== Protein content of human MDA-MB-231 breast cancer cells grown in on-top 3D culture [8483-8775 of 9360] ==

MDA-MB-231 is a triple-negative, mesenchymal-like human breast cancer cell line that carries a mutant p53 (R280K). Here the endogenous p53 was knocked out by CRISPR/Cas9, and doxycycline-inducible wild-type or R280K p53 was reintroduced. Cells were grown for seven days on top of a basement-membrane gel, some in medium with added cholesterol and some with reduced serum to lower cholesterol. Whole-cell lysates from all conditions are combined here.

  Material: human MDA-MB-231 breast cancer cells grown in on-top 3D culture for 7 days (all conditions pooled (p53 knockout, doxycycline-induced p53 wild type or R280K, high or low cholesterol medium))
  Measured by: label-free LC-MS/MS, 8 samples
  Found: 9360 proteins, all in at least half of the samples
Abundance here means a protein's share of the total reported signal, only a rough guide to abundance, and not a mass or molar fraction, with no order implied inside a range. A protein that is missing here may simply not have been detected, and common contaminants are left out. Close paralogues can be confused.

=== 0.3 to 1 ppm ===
ABHD3; ABITRAM; ACAP3; ACOT1; ACVR2A; ADAT1; ADCY6; ADCY7; ADPRM; ADSS1; AKR1B15.
AMD1; AMN1; ANKRD1; ANKS6; AP1S3; ARHGAP24; ARL13B; AXIN1; B4GALT3; BCL2L11; BTBD7.
BTRC; C14orf119; C15orf39; C2CD4C; C2orf42; C2orf76; C9orf85; CA5B; CACHD1; CAND2; CASP8AP2.
CASQ2; CASZ1; CCDC138; CCDC157; CCNE1; CDH3; CDK10; CDK14; CDK19; CDS1; CEP63.
CFLAR; CIAO2B; CLCN5; CLDN3; CNKSR1; COPZ2; CREB3; CRIP2; CYP27B1; DHRS2; DNAAF9.
DNAJB5; DNMT3B; DUSP10; DUSP9; E2F6; EDNRB; EGR1; ENTPD2; EPHA4; ESAM; FAAH.
FAM117B; FAM135B; FAM50B; FANCG; FBRSL1; FBXL17; FBXO44; FERRY3; FGFR4; FICD; FOXA2.
FRK; FUT1; GALK2; GALNT18; GLDC; GNG7; GRHL2; GRIK2; HACD1; HBEGF; HEXIM2.
HIF1AN; HMBOX1; HOXB4; HPS1; HS3ST3B1; HSH2D; IFT43; INPP5E; IP6K2; IRAK3; IRF1.
JMJD7; JPH2; KANK3; KATNIP; KCTD7; KHDRBS3; KIAA1328; KIF3C; KIF5A; KLF4; KLF9.
KLHL18; KLHL2; KLHL24; KRCC1; LAMB4; LANCL3; LCMT2; LIPT1; LPAR2; LRRC58; LYSMD1.
MAGEA11; MAGEC1; MBNL2; MCF2L; METTL18; MLH3; MMP28; MOSPD3; MR1; MSI2; MSL3B.
MT-ATP8; MT1E; MT1F; MTERF1; MTMR4; MUTYH; MZT2A; N4BP2; N4BP2L2; NDFIP2; NFATC3.
NMNAT3; NPHP3; NPR3; ORM2; OTULINL; PABIR2; PAK1; PCMTD1; PDE9A; PHACTR2; PIAS3.
PIGH; PIK3AP1; PIK3R3; PITPNM3; PITX1; PLIN5; PPP1R12B; PPP1R13B; PRKACG; PRKCH; RAB3IP.
RAB40C; RAB6B; RAB9B; RARG; RARRES1; RASSF3; RAVER2; RBP7; RBPMS2; RCAN1; RFWD3.
RGS6; RNF139; RNF185; RNF4; RNF41; RNFT2; ROBO1; RUNDC1; RYK; S100P; SAYSD1.
SBNO2; SCLT1; SCNN1G; SEL1L3; SERPINI1; SESN1; SETD5; SETD6; SFR1; SFT2D2; SH3RF3.
SHQ1; SINHCAF; SKIL; SLC12A8; SLC16A1; SLC1A1; SLC22A23; SLC38A9; SLIT2; SLX4; SMAD1.
SMOX; SMPDL3A; SPICE1; SPIN2B; SPTA1; SREBF1; SRPX2; SRSF8; STEAP1; STEAP2; STK40.
SUGCT; SUSD1; SYBU; TATDN3; TEAD4; TFAP2A; TGIF2; TMEM102; TMEM141; TMEM184A; TMEM51.
TRAPPC14; TRDMT1; TRIB3; TRIM37; TTLL5; TUBB4A; TULP3; TYRO3; UBE3D; UBXN2A; UHMK1.
USP31; USP45; VAV1; VEGFA; VPS9D1; VSNL1; WASHC2C; WBP1L; ZCCHC2; ZCCHC24; ZEB2.
ZFP1; ZFP90; ZFYVE21; ZHX1-C8orf76; ZMIZ1; ZNF114; ZNF165; ZNF189; ZNF202; ZNF226; ZNF251.
ZNF260; ZNF264; ZNF277; ZNF3; ZNF317; ZNF330; ZNF35; ZNF354A; ZNF41; ZNF446; ZNF480.
ZNF516; ZNF581; ZNF585A; ZNF594; ZNF607; ZNF615; ZNF628; ZNF630; ZNF653; ZNF654; ZNF692.
ZNF701; ZNF770; ZNF792; ZNF93; ZNG1F; ZNHIT1; ZSCAN30.